Mus musculus Lamb2 Laminin subunit beta-2 (entries 1 to 161 of 323)

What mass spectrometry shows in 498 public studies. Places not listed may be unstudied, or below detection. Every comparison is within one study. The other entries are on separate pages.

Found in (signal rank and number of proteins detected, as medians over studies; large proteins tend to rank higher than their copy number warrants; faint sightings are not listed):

* glomeruli	rank 22 of 9700 (1 study)
* kidney glomerulus	rank 28 of 8800 (1 study)
* middle cerebral artery	rank 23 of 1100 (1 study)
* cerebral microvessels	rank 48 of 2300 (1 study)
* peripheral nerve	rank 59 of 2900 (1 study)
* glomerulus	rank 86 of 4200 (5 studies, 19 to 140)
* sciatic nerve	rank 130 of 5500 (6 studies, 24 to 200)
* aortic root	rank 91 of 2400 (1 study)
* glomerular endothelial cells	rank 120 of 4000 (1 study)
* mesangial cells	rank 110 of 3500 (1 study)
* intestinal smooth muscle	rank 64 of 960 (1 study)
* forebrain	rank 210 of 7600 (1 study)
* superior mesenteric artery	rank 120 of 2400 (1 study)
* thoracic aorta	rank 180 of 4400 (2 studies, 100 to 260)
* circle of Willis	rank 180 of 4000 (1 study)
* flexor digitorum brevis muscle	rank 120 of 1700 (1 study)
* small mesenteric artery	rank 100 of 1100 (1 study)
* submandibular gland	rank 210 of 3900 (1 study)
* dorsal root ganglion	rank 300 of 7900 (3 studies, 210 to 500)
* muscle	rank 230 of 3500 (2 studies, 200 to 250)
* gonadal white adipocytes	rank 340 of 7600 (1 study)
* back skin dermis	rank 180 of 1900 (1 study)
* visceral adipose tissue	rank 330 of 6300 (2 studies, 250 to 420)
* subcutaneous adipose tissue	rank 340 of 6200 (2 studies, 240 to 420)
* aorta	rank 230 of 2800 (6 studies, 100 to 630)
* epididymal white adipose tissue	rank 320 of 4800 (5 studies, 100 to 440)
* right atrium	rank 340 of 5500 (2 studies)
* diaphragm	rank 380 of 6100 (1 study)
* cornea (Mus musculus with Homo sapiens)	rank 140 of 830 (1 study)
* nucleus pulposus	rank 330 of 4300 (1 study)
* aortic arch	rank 210 of 1700 (3 studies, 180 to 220)
* colon (Mus musculus with Citrobacter rodentium)	rank 360 of 4700 (1 study)
* gonadal white adipose tissue	rank 170 of 1000 (1 study)
* sublingual gland	rank 330 of 3900 (1 study)
* cecal submucosal edema	rank 260 of 2100 (1 study)
* cecum	rank 370 of 4200 (1 study)
* triceps brachii muscle	rank 260 of 2000 (1 study)
* brain endothelial cells	rank 320 of 3100 (7 studies, 96 to 1100)
* extensor digitorum longus muscle	rank 340 of 3400 (2 studies, 240 to 450)
* lung endothelial cells	rank 180 of 900 (1 study)
* lacrimal gland	rank 230 of 1500 (1 study)
* muscle satellite cells	rank 320 of 2700 (1 study)
* subcutaneous white adipose tissue	rank 480 of 6100 (3 studies, 430 to 800)
* heart	rank 370 of 3400 (33 studies, middle half 240 to 470)
* left atrium	rank 460 of 5300 (2 studies, 340 to 570)
* alveolar type 2 cells	rank 400 of 3700 (1 study)
* gonadal adipose tissue	rank 540 of 6400 (1 study)
* left ventricle	rank 470 of 4700 (6 studies, 140 to 1000)
* cortical astrocytes	rank 580 of 6500 (1 study)
* ear dermis	rank 320 of 2000 (1 study)
* kidney tubules	rank 570 of 6100 (2 studies, 510 to 630)
* right ventricle	rank 540 of 4800 (4 studies, 340 to 1000)
* soleus muscle	rank 480 of 3500 (8 studies, middle half 360 to 750)
* adipose tissue	rank 670 of 6500 (1 study)
* thalamus	rank 800 of 8800 (1 study)
* stomach	rank 780 of 7700 (3 studies, 460 to 930)
* tendon	rank 490 of 3000 (2 studies, 390 to 600)
* heart infarct border zone	rank 490 of 2900 (1 study)
* lung	rank 690 of 5700 (19 studies, middle half 98 to 1200)
* lung fibroblasts	rank 780 of 7100 (1 study)
* cornea	rank 300 of 1000 (2 studies, 180 to 420)
* jejunum	rank 700 of 5400 (3 studies, 640 to 1900)
* heart left ventricle	rank 480 of 2500 (8 studies, middle half 240 to 660)
* cardiomyocytes	rank 380 of 1600 (4 studies, 320 to 580)
* hepatoma cells	rank 900 of 8600 (1 study)
* mammary xenograft tumor (Homo sapiens with Mus musculus)	rank 870 of 8100 (1 study)
* paw skin	rank 810 of 6900 (2 studies, 790 to 830)
* skeletal muscle	rank 560 of 3300 (15 studies, middle half 320 to 1100)
* gastrocnemius muscle	rank 550 of 3100 (6 studies, 280 to 970)
* colon	rank 580 of 3300 (12 studies, middle half 460 to 990)
* proximal colon	rank 780 of 5900 (1 study)
* muscle-tendon junction	rank 610 of 3400 (1 study)
* intestinal crypt (Paneth cell-enriched)	rank 340 of 1000 (1 study)
* carotid artery	rank 190 of 300 (1 study)
* skeletal muscle fibers	rank 420 of 1500 (3 studies, 77 to 420)
* lung tumor	rank 800 of 5000 (2 studies, 68 to 1500)
* tibialis anterior muscle	rank 500 of 1900 (4 studies, 290 to 780)
* GT1-7 cells	rank 700 of 3700 (1 study)
* primary myoblasts	rank 750 of 4100 (1 study)
* cerebrospinal fluid	rank 390 of 1100 (7 studies, 200 to 490)
* distal colon	rank 930 of 6000 (1 study)
* large intestine	rank 1100 of 7300 (1 study)
* ileum	rank 790 of 3800 (2 studies, 190 to 1400)
* ovary	rank 1200 of 6900 (2 studies, 640 to 1700)
* prefrontal cortex	rank 1100 of 5600 (4 studies, 510 to 2200)
* EpH4 cells	rank 610 of 1800 (1 study)
* skeletal muscle endothelial cells	rank 410 of 810 (1 study)
* astrocytes	rank 1200 of 6800 (2 studies, 930 to 1500)
* retina	rank 830 of 3100 (7 studies, 430 to 3500)
* hippocampal CA pyramidal cell layer	rank 950 of 3800 (1 study)
* medial prefrontal cortex	rank 760 of 2400 (1 study)
* brown adipose tissue	rank 1100 of 4300 (11 studies, middle half 680 to 1300)
* podocytes	rank 1200 of 5500 (2 studies, 75 to 2400)
* spleen	rank 1400 of 7000 (8 studies, middle half 830 to 3600)
* spinal cord	rank 960 of 3300 (3 studies, 630 to 1300)
* quadriceps muscle	rank 960 of 3100 (3 studies, 230 to 1800)
* skin	rank 880 of 2600 (3 studies, 210 to 2200)
* testis	rank 1300 of 5900 (7 studies, 370 to 2600)
* kidney	rank 1300 of 5800 (17 studies, middle half 580 to 1900)
* prostate	rank 980 of 3100 (2 studies, 940 to 1000)
* liver endothelial cells	rank 1100 of 4100 (1 study)
* Hepa 1-6 cells	rank 1600 of 7800 (1 study)
* cerebral cortex	rank 1300 of 4800 (12 studies, middle half 910 to 1800)
* neural retina	rank 1500 of 6200 (2 studies, 1000 to 2000)
* brain	rank 1500 of 5500 (34 studies, middle half 750 to 2000)
* olfactory bulb	rank 1200 of 3600 (3 studies, 500 to 3100)
* saliva	rank 1100 of 2700 (1 study)
* intestinal organoids	rank 1100 of 2700 (1 study)
* liver-recruited macrophages	rank 1400 of 4600 (1 study)
* primary neurons	rank 2000 of 9200 (1 study)
* cortex	rank 1100 of 2900 (2 studies, 800 to 1500)
* E0771 cells	rank 1700 of 6000 (1 study)
* small intestine	rank 1700 of 6000 (2 studies, 1600 to 1800)
* lung neutrophils	rank 1400 of 3800 (1 study)
* dentate gyrus granule cell layer	rank 1400 of 3700 (1 study)
* type II pneumocytes	rank 950 of 1600 (1 study)
* hippocampus	rank 1600 of 4700 (28 studies, middle half 990 to 2100)
* abscess interface (Mus musculus with Staphylococcus aureus)	rank 1100 of 2200 (1 study)
* fibroblasts	rank 1900 of 6400 (2 studies, 850 to 3000)
* hypothalamus	rank 1900 of 6300 (5 studies, 740 to 4000)
* cardiac outflow tract	rank 1900 of 6200 (1 study)
* hippocampal graft (Homo sapiens with Mus musculus)	rank 2200 of 7600 (1 study)
* NSC-34 cells	rank 2000 of 6300 (1 study)
* striatum	rank 1900 of 5700 (5 studies, 600 to 3200)
* intestinal crypts	rank 1600 of 3800 (2 studies, 1200 to 1900)
* intestine	rank 2000 of 6000 (4 studies, 1100 to 2800)
* pericytes	rank 1900 of 5000 (1 study)
* thymus	rank 2300 of 7900 (2 studies, 2000 to 2700)
* pancreas	rank 2300 of 7400 (2 studies, 1700 to 3000)
* forepaw	rank 1600 of 3500 (1 study)
* renal proximal tubule cells	rank 1200 of 2000 (1 study)
* embryonic stem cells	rank 2200 of 6600 (8 studies, middle half 1300 to 3000)
* rectus femoris muscle	rank 1500 of 2700 (1 study)
* MEF cells	rank 2000 of 5100 (1 study)
* ventral tegmental area	rank 1600 of 3200 (1 study)
* cerebellum	rank 2100 of 5500 (7 studies, 1300 to 2700)
* reprogrammed hepatocytes	rank 1800 of 3800 (1 study)
* N9 microglia	rank 2400 of 6300 (1 study)
* brainstem	rank 2100 of 5000 (2 studies, 2000 to 2200)
* cortico-hippocampal neurons	rank 1900 of 4000 (1 study)
* embryonic fibroblasts	rank 2500 of 6500 (16 studies, middle half 1600 to 3200)
* bEnd.3 cells	rank 2300 of 5300 (2 studies)
* cortical GFP-negative cells	rank 2000 of 3900 (2 studies, 1900 to 2100)
* spermatocytes	rank 2800 of 7000 (1 study)
* liver	rank 2600 of 5700 (43 studies, middle half 1600 to 3300)
* frontal cortex	rank 2500 of 5400 (2 studies, 1800 to 3300)
* pancreatic cancer cells	rank 2900 of 7100 (1 study)
* neuroblastoma tumor	rank 3200 of 8200 (2 studies, 2800 to 3500)
* sperm	rank 2400 of 4700 (2 studies, 1500 to 3400)
* NCU10K cells	rank 2100 of 3600 (1 study)
* iKras PDAC cells	rank 2500 of 5100 (1 study)
* pancreatic islets	rank 3000 of 7000 (2 studies, 2500 to 3400)
* liver sinusoidal endothelial cells	rank 2900 of 6500 (1 study)
* neural stem cells	rank 2900 of 6500 (2 studies, 1400 to 4500)
* NIH-3T3 cells	rank 3100 of 6800 (2 studies, 2200 to 3900)
* CGR8 cells	rank 2900 of 6000 (1 study)
* calvarial osteoblasts	rank 2700 of 4800 (1 study)
* back skin	rank 2400 of 3600 (1 study)
* microglia	rank 3200 of 6000 (7 studies, 230 to 5100)
* peritoneal mast cells	rank 2900 of 4700 (1 study)
* cancer-associated fibroblasts	rank 3200 of 5500 (1 study)